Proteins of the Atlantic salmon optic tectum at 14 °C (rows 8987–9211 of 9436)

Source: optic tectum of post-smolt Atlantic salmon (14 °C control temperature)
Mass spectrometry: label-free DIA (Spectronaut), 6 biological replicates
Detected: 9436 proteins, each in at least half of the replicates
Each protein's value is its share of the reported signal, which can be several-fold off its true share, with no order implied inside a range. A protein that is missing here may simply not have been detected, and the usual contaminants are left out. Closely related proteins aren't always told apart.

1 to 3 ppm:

| gene | accession | protein name |
| --- | --- | --- |
| adhfe1 | A0A1S3LWV3 | Hydroxyacid-oxoacid transhydrogenase, mitochondrial |
| afap1l2 | A0A1S3NH54 | Actin filament-associated protein 1-like 2 isoform X1 |
| alg9 | A0A1S3RPZ6 | Mannosyltransferase |
| ANC5 | C0H8Y6 | Anaphase-promoting complex subunit 5 |
| BAX | B5XC79 | Apoptosis regulator BAX |
| bbs1 | A0A1S3L242 | Bardet-Biedl syndrome 1 protein isoform X1 |
| BRD2 | A7KII9 | Bromodomain-containing protein 2 |
| CA052 | B5XC77 | C1orf52 homolog |
| CDC5L | C0H9Z2 | Cell division cycle 5-like protein |
| cdk9 | B5X0Q0 | Cyclin-dependent kinase 9 isoform X1 |
| cfdp1 | A0A1S3MN46 | Craniofacial development protein 1 |
| ciao1b | B5X212 | Probable cytosolic iron-sulfur protein assembly protein ciao1-B |
| cog2 | B5DG14 | Conserved oligomeric Golgi complex subunit 2 |
| DAL1A | B5X5Q0 | Death-associated protein-like 1 |
| dao | A0A1S3NMW6 | D-amino-acid oxidase isoform X1 |
| dcakd | A0A1S3NFG1 | Dephospho-CoA kinase domain-containing protein |
| ddx52 | A0A1S3L331 | ATP-dependent RNA helicase |
| dhrs7 | A0A1S3SPD7 | Dehydrogenase/reductase SDR family member 7 |
| DPCD | B9END3 | Protein DPCD |
| dync2li1 | A0A1S3SNX4 | Cytoplasmic dynein 2 light intermediate chain 1 |
| dynlt1 | A0A1S3S9U5 | Dynein light chain Tctex-type 1 isoform X1 |
| ENPP4 | B5X3I9 | Bis(5'-adenosyl)-triphosphatase ENPP4 isoform X1 |
| evi5 | A0A1S3KJS9 | Ecotropic viral integration site 5 protein homolog isoform X1 |
| exosc10 | A0A1S3MD17 | Exosome component 10 isoform X1 |
| gapdh | Q2A665 | Glyceraldehyde-3-phosphate dehydrogenase |
| golga5 | A0A1S3SS75 | Golgin subfamily A member 5 |
| gtf2f1 | A0A1S3S359 | Transcription initiation factor IIF subunit alpha |
| heatr6 | A0A1S3QDL3 | HEAT repeat-containing protein 6 |
| ift52 | A0A1S3P2E6 | Intraflagellar transport protein 52 homolog |
| ints10 | A0A1S3STH6 | Integrator complex subunit 10 |
| ints2 | A0A1S3LRZ3 | Integrator complex subunit 2 |
| ints7 | A0A1S3S717 | Integrator complex subunit 7 |
| irf-3 | C0HAD6 | Interferon regulatory factor 3 isoform X2 |
| KDEL2 | B5X4E9 | KDEL motif-containing protein 2 |
| LAS1L | B9ELX4 | LAS1-like |
| lmf2 | A0A1S3KPE7 | Lipase maturation factor |
| LOC100136496 | Q0ZDL5 | Optineurin |
| LOC100195537 | A0A1S3QZ16 | Nucleolin isoform X1 |
| LOC100286553 | A0A1S3SMS2 | Heterogeneous nuclear ribonucleoprotein Q isoform X1 |
| LOC106560668 | A0A1S3KKH2 | Krueppel-like factor 8 |
| LOC106560835 | A0A1S3KMV7 | Transcriptional repressor CTCF-like isoform X1 |
| LOC106560927 | A0A1S3KMM8 | Zinc finger protein 319-like isoform X1 |
| LOC106560960 | A0A1S3KMM2 | Kelch-like protein 25 isoform X1 |
| LOC106561567 | A0A1S3KR21 | Eukaryotic translation initiation factor 4 gamma 2-like |
| LOC106561962 | A0A1S3KTK2 | Synaptotagmin-13-like |
| LOC106562058 | A0A1S3KTP0 | Mitotic spindle-associated MMXD complex subunit MIP18-like |
| LOC106562136 | A0A1S3KUD4 | Ubiquitin-conjugating enzyme E2 Q2-like isoform X1 |
| LOC106562380 | A0A1S3KVI2 | HEAT repeat-containing protein 3-like |
| LOC106562741 | A0A1S3KX53 | Golgin subfamily B member 1-like |
| LOC106562777 | A0A1S3KX61 | Unconventional myosin-IXa-like |
| LOC106563031 | A0A1S3KYB1 | Ceramide transfer protein |
| LOC106563135 | A0A1S3KYR4 | Histone-lysine N-methyltransferase EHMT1-like isoform X1 |
| LOC106563395 | A0A1S3L1E6 | Trimethyllysine dioxygenase, mitochondrial |
| LOC106563458 | A0A1S3L1V8 | Leucine-rich repeat transmembrane protein FLRT1-like |
| LOC106563760 | A0A1S3L2P4 | Stress-activated protein kinase JNK |
| LOC106563847 | A0A1S3L3W3 | Sister chromatid cohesion protein PDS5 homolog B-like |
| LOC106564427 | A0A1S3L4X7 | Chromobox protein homolog 6-like |
| LOC106564470 | A0A1S3L506 | Gamma-adducin-like |
| LOC106564743 | A0A1S3L6F5 | Transcription factor Sp2-like isoform X1 |
| LOC106564822 | A0A1S3L6Y5 | Protein dpy-30 homolog isoform X1 |
| LOC106564933 | A0A1S3L7I8 | Protein phosphatase 1 regulatory subunit |
| LOC106565371 | A0A1S3LA86 | CUGBP Elav-like family member 4 isoform X1 |
| LOC106565499 | A0A1S3LB60 | Synaptoporin-like |
| LOC106565595 | A0A1S3LC11 | ATP-dependent RNA helicase DQX1-like |
| LOC106566616 | A0A1S3LH52 | non-specific serine/threonine protein kinase |
| LOC106566910 | A0A1S3LKC8 | Signal peptide, CUB and EGF-like domain-containing protein 3 isoform X1 |
| LOC106566996 | A0A1S3LJY1 | La-related protein 4-like isoform X1 |
| LOC106567123 | A0A1S3LKM1 | Tumor necrosis factor receptor superfamily member 5-like |
| LOC106567259 | A0A1S3MFW7 | Calmodulin-binding transcription activator 1-like isoform X1 |
| LOC106567584 | A0A1S3LPR5 | Calpain-5-like |
| LOC106567693 | A0A1S3LPG4 | Nuclear envelope pore membrane protein POM 121-like isoform X1 |
| LOC106567784 | A0A1S3LQX8 | Oligophrenin-1-like |
| LOC106568224 | A0A1S3LSP2 | Homeobox-containing protein 1-like isoform X1 |
| LOC106568434 | A0A1S3LTG8 | Tyrosine-protein kinase SgK223-like |
| LOC106568460 | A0A1S3LUP7 | Zinc finger protein 462-like isoform X1 |
| LOC106568700 | A0A1S3LV75 | Chromosomal protein D1-like |
| LOC106568722 | A0A1S3LV06 | Phosphodiesterase |
| LOC106568743 | A0A1S3LV15 | receptor protein-tyrosine kinase |
| LOC106568871 | A0A1S3LW79 | Thymocyte selection-associated high mobility group box protein TOX-like isoform X1 |
| LOC106568983 | A0A1S3LWT0 | RNA polymerase II subunit B1 CTD phosphatase RPAP2 homolog |
| LOC106569121 | A0A1S3LXJ8 | RB1-inducible coiled-coil protein 1-like isoform X1 |
| LOC106569510 | A0A1S3M028 | C2 calcium-dependent domain-containing protein 4C-like |
| LOC106569521 | A0A1S3M054 | Semaphorin-4E-like |
| LOC106569544 | A0A1S3M0L3 | SURP and G-patch domain-containing protein 1-like |
| LOC106569555 | A0A1S3M057 | Transcriptional repressor p66 alpha-like isoform X1 |
| LOC106570019 | A0A1S3M2R7 | Zinc finger MYM-type protein 4-like isoform X1 |
| LOC106570116 | A0A1S3M3F8 | 26S proteasome non-ATPase regulatory subunit 4 |
| LOC106570124 | A0A1S3M3G8 | Basic salivary proline-rich protein 4-like |
| LOC106570585 | A0A1S3Q172 | Rap guanine nucleotide exchange factor 5-like |
| LOC106570622 | A0A1S3M5V7 | CD5 antigen-like isoform X1 |
| LOC106570657 | A0A1S3M5R3 | E3 ubiquitin-protein ligase PPP1R11 |
| LOC106570817 | A0A1S3M6E4 | Amyloid beta A4 precursor protein-binding family A member 1-like |
| LOC106570918 | A0A1S3M7P2 | Sorting nexin-18-like isoform X1 |
| LOC106571146 | A0A1S3M8C9 | Serine/threonine-protein phosphatase 4 regulatory subunit 3 isoform X1 |
| LOC106571494 | A0A1S3MAX8 | Protein SOGA3-like |
| LOC106571660 | A0A1S3MBK6 | Bifunctional lysine-specific demethylase and histidyl-hydroxylase |
| LOC106572109 | A0A1S3MER9 | Activity-dependent neuroprotector homeobox protein-like |
| LOC106572256 | A0A1S3MFC3 | Protein SOGA1-like isoform X1 |
| LOC106573054 | A0A1S3MK17 | Collagen alpha-1(XIV) chain-like |
| LOC106573098 | A0A1S3MJ75 | SH3 and multiple ankyrin repeat domains protein 2-like |
| LOC106574022 | A0A1S3MP98 | Alpha-N-acetylgalactosaminide alpha-2,6-sialyltransferase 5-like |
| LOC106575178 | A0A1S3MUU4 | Cytochrome P450 20A1-like isoform X1 |
| LOC106575260 | A0A1S3MVD8 | Nibrin |
| LOC106575636 | A0A1S3MX13 | Protein SCAF8-like isoform X1 |
| LOC106576316 | A0A1S3N0R1 | PRKC apoptosis WT1 regulator protein-like isoform X1 |
| LOC106576448 | A0A1S3N121 | T-complex protein 11-like protein 2 isoform X1 |
| LOC106576725 | A0A1S3N2J1 | Cullin-9-like isoform X1 |
| LOC106576823 | A0A1S3N2X8 | Proto-oncogene tyrosine-protein kinase receptor Ret |
| LOC106577238 | A0A1S3N5Q1 | CCR4-NOT transcription complex subunit 3-like isoform X1 |
| LOC106577658 | A0A1S3N7P4 | Neuralized-like protein 4 isoform X1 |
| LOC106577941 | A0A1S3N906 | TOX high mobility group box family member 4-A-like isoform X1 |
| LOC106578421 | A0A1S3NBL6 | Death-associated protein 1-like |
| LOC106578549 | A0A1S3NC40 | MAGUK p55 subfamily member 7-like isoform X1 |
| LOC106578918 | A0A1S3NET9 | Uncharacterized protein LOC106578918 |
| LOC106579350 | A0A1S3NHL6 | Wilms tumor protein 1-interacting protein-like isoform X1 |
| LOC106579475 | A0A1S3NHG6 | Thyroid hormone receptor-associated protein 3 |
| LOC106579799 | A0A1S3NJM5 | Somatostatin-1A |
| LOC106579835 | A0A1S3NJI3 | inositol-polyphosphate 5-phosphatase |
| LOC106579837 | A0A1S3NJY3 | Vinexin-like isoform X1 |
| LOC106579946 | A0A1S3NKA9 | Ankyrin repeat domain-containing protein 11-like |
| LOC106580186 | A0A1S3NLZ9 | Ataxin-2-like isoform X1 |
| LOC106580444 | A0A1S3NNH9 | Calsenilin-like isoform X1 |
| LOC106580779 | A0A1S3NQZ6 | Tapasin-related protein-like |
| LOC106580867 | A0A1S3NQZ4 | non-specific serine/threonine protein kinase |
| LOC106581037 | A0A1S3NRZ9 | GA-binding protein subunit beta-1-like isoform X1 |
| LOC106581110 | A0A1S3NSZ4 | Vasodilator-stimulated phosphoprotein-like |
| LOC106581170 | A0A1S3NSX4 | Reticulon-4 receptor-like 1 |
| LOC106582131 | A0A1S3NYL8 | Collagen alpha-2(IV) chain-like |
| LOC106582145 | A0A1S3NYD9 | GA-binding protein alpha chain-like |
| LOC106582153 | A0A1S3NYR7 | Sentrin-specific protease 7-like isoform X1 |
| LOC106582256 | A0A1S3NZA4 | Traf2 and NCK-interacting protein kinase-like isoform X1 |
| LOC106582452 | A0A1S3P0I2 | FERM, RhoGEF and pleckstrin domain-containing protein 1-like isoform X1 |
| LOC106582900 | A0A1S3P2V7 | Rho GTPase-activating protein 39-like isoform X1 |
| LOC106583242 | A0A1S3P516 | phosphoinositide 5-phosphatase |
| LOC106583528 | A0A1S3P6R7 | protein-tyrosine-phosphatase |
| LOC106583887 | A0A1S3P8U7 | Protein dopey-1-like isoform X1 |
| LOC106583938 | A0A1S3P929 | SAGA-associated factor 29 homolog isoform X1 |
| LOC106583961 | A0A1S3P992 | Discs large homolog 1-like protein isoform X1 |
| LOC106584159 | A0A1S3PAJ6 | Transforming growth factor beta receptor type 3-like |
| LOC106584283 | A0A1S3PB84 | Ras-specific guanine nucleotide-releasing factor RalGPS2-like isoform X1 |
| LOC106584472 | A0A1S3PCX6 | Pseudouridylate synthase 7 homolog isoform X1 |
| LOC106584609 | A0A1S3PD71 | Switch-associated protein 70-like |
| LOC106585063 | A0A1S3PFB7 | REST corepressor 3-like isoform X1 |
| LOC106586272 | A0A1S3PMF7 | Glypican-6-like isoform X1 |
| LOC106588117 | A0A1S3PX28 | WD repeat-containing protein 59-like isoform X1 |
| LOC106588593 | A0A1S3PZT4 | protein-serine/threonine phosphatase |
| LOC106589479 | A0A1S3Q4R8 | Cerebellar degeneration-related protein 2-like isoform X1 |
| LOC106590280 | A0A1S3QAZ9 | Solute carrier family 12 member 7-like isoform X1 |
| LOC106591035 | A0A1S3QCH3 | Asc-type amino acid transporter 1-like |
| LOC106591284 | A0A1S3QDB1 | Coiled-coil and C2 domain-containing protein 1B-like |
| LOC106591551 | A0A1S3QFM1 | Microfibril-associated glycoprotein 4-like |
| LOC106591762 | A0A1S3QG79 | Mucin-17-like |
| LOC106592017 | A0A1S3QFP8 | PH-interacting protein-like |
| LOC106592334 | A0A1S3QIG8 | Lipoma-preferred partner homolog |
| LOC106593708 | A0A1S3QLB8 | E3 ubiquitin-protein ligase RBBP6-like |
| LOC106596011 | A0A1S3QTS8 | Epidermal growth factor receptor kinase substrate 8-like |
| LOC106596415 | A0A1S3QSY4 | TRPM8 channel-associated factor homolog |
| LOC106598981 | A0A1S3QZF2 | Huntingtin-like |
| LOC106599357 | A0A1S3R2S8 | E3 ubiquitin-protein ligase RNF31-like isoform X1 |
| LOC106600218 | A0A1S3R3S4 | Protein-glutamine gamma-glutamyltransferase K-like |
| LOC106600940 | A0A1S3R8P3 | carnitine O-palmitoyltransferase |
| LOC106601126 | A0A1S3R861 | Apoptosis regulator BAX-like |
| LOC106602680 | A0A1S3RFG9 | Ankyrin repeat domain-containing protein 49-like |
| LOC106602776 | A0A1S3RFN6 | NAD(P)(+)--arginine ADP-ribosyltransferase |
| LOC106603065 | A0A1S3RIJ9 | Ribosomal protein S6 kinase |
| LOC106603272 | A0A1S3RIS0 | Deoxyribonuclease TATDN3 isoform X1 |
| LOC106603306 | A0A1S3RJ48 | Ephrin-B1-like |
| LOC106603359 | A0A1S3RJH6 | RING finger protein 214-like isoform X1 |
| LOC106603413 | A0A1S3RL95 | Metabotropic glutamate receptor 1-like isoform X1 |
| LOC106603709 | A0A1S3RLJ6 | Remodeling and spacing factor 1-like |
| LOC106604146 | A0A1S3RQC4 | Transforming growth factor-beta-induced protein ig-h3-like |
| LOC106604185 | A0A1S3RQU3 | Probable E3 ubiquitin-protein ligase MID2 isoform X1 |
| LOC106604828 | A0A1S3RSR6 | Protocadherin alpha-4-like |
| LOC106607024 | A0A1S3S3T7 | protein kinase C |
| LOC106607247 | A0A1S3S565 | Rho GTPase-activating protein 23-like isoform X1 |
| LOC106607869 | A0A1S3S8Y5 | Trichohyalin-like |
| LOC106608197 | A0A1S3SAX4 | Bifunctional lysine-specific demethylase and histidyl-hydroxylase |
| LOC106608202 | A0A1S3SAY2 | Brain-enriched guanylate kinase-associated protein-like isoform X1 |
| LOC106608720 | A0A1S3SD77 | Protein MB21D2-like |
| LOC106608968 | A0A1S3SEF3 | NEDD4-binding protein 1-like isoform X1 |
| LOC106610178 | A0A1S3SKH5 | Lipopolysaccharide-responsive and beige-like anchor protein |
| LOC106610282 | A0A1S3SL12 | Ras GTPase-activating protein-binding protein 2-like isoform X1 |
| LOC106610663 | A0A1S3SML1 | YTH domain-containing family protein |
| LOC106610811 | A0A1S3SNH0 | Histone deacetylase |
| LOC106611037 | A0A1S3SPR4 | Tetratricopeptide repeat protein 8-like isoform X1 |
| LOC106611554 | A0A1S3SSN4 | Follistatin-related protein 5-like isoform X1 |
| LOC106611696 | A0A1S3STI2 | FERM and PDZ domain-containing protein 1-like isoform X1 |
| LOC106611765 | A0A1S3STZ2 | Forkhead box protein O4-like |
| LOC106611946 | A0A1S3SUW4 | glutamine--fructose-6-phosphate transaminase (isomerizing) |
| LOC106612297 | A0A1S3SWV1 | Glutathione peroxidase |
| LOC106612480 | A0A1S3SXR2 | hydroxymethylbilane synthase |
| LOC106613038 | A0A1S3T1D7 | Pre-rRNA-processing protein TSR1 homolog |
| LOC106613206 | A0A1S3T286 | Cytoplasmic dynein 2 heavy chain 1-like |
| LOC106613214 | A0A1S3T2A8 | Cytoplasmic dynein 2 heavy chain 1-like |
| mcm3ap | A0A1S3NWG4 | Germinal-center associated nuclear protein |
| med1 | A0A1S3NGF8 | Mediator of RNA polymerase II transcription subunit 1 |
| med24 | A0A1S3NAI9 | Mediator of RNA polymerase II transcription subunit 24 |
| mettl16 | A0A1S3SZC4 | U6 small nuclear RNA (adenine-(43)-N(6))-methyltransferase |
| MLKL | B5X3H9 | Mixed lineage kinase domain-like protein |
| naglu | A0A1S3NFL2 | Alpha-N-acetylglucosaminidase isoform X1 |
| PACRG | B5XAP1 | Parkin coregulated gene protein |
| PCID2 | B5XDX2 | PCI domain-containing protein 2 |
| pitpnm2 | A0A1S3NNF8 | Membrane-associated phosphatidylinositol transfer protein 2 isoform X1 |
| PKZ | Q0H740 | DsRNA activated Z-DNA binding protein kinase |
| pm20d2 | A0A1S3S7W2 | Peptidase M20 domain-containing protein 2 |
| pnisr | A0A1S3RTW9 | Arginine/serine-rich protein PNISR isoform X1 |
| ppig | A0A1S3NVW0 | Peptidyl-prolyl cis-trans isomerase G |
| ppp1r37 | A0A1S3SX72 | Protein phosphatase 1 regulatory subunit 37 isoform X1 |
| prdm10 | A0A1S3T376 | PR domain zinc finger protein 10 |
| prex2 | A0A1S3QB81 | Phosphatidylinositol 3,4,5-trisphosphate-dependent Rac exchanger 2 protein |
| PTMA | B9EPL9 | Prothymosin alpha |
| rabepk | A0A1S3KZS2 | Rab9 effector protein with kelch motifs |
| sdpr | A0A1S3PL20 | Serum deprivation-response protein |
| setd6 | C0H8I2 | N-lysine methyltransferase setd6 |
| SF3B5 | B9EQE5 | Splicing factor 3B subunit 5 |
| SPIT1 | C0HAY4 | Kunitz-type protease inhibitor 1 |
| tbkbp1 | A0A1S3Q3L3 | TANK-binding kinase 1-binding protein 1 |
| tmem169 | A0A1S3P151 | Transmembrane protein 169 |
| TRM61 | B5X418 | tRNA (adenine(58)-N(1))-methyltransferase catalytic subunit TRMT61A |
| trmt13 | A0A1S3MP39 | tRNA:m(4)X modification enzyme TRM13 |
| trmt1l | A0A1S3KJU3 | TRMT1-like protein |
| uckl1 | A0A1S3LH85 | Uridine-cytidine kinase |
| usp36 | A0A1S3S0X9 | Ubiquitin carboxyl-terminal hydrolase 36 isoform X1 |
| UTP18 | B5X1E4 | U3 small nucleolar RNA-associated protein 18 homolog |
| znf622 | B5X107 | Zinc finger protein 622 isoform X1 |